Bacteroides thetaiotaomicron purD, Phosphoribosylamine--glycine ligase [Q8A2Q2]

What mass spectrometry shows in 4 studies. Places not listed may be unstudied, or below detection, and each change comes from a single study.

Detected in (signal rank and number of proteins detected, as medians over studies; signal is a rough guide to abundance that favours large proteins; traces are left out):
* cultured cells	#310 of 1900 (4 studies, 170 to 540)
* cultured cells (Bacteroides thetaiotaomicron with Agathobacter rectalis)	#380 of 2000 (1 study)

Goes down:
* Bacteroides thetaiotaomicron VPI-5482 cultures in minimal medium | mucin vs glucose as sole carbon source | 1.6× (n=3)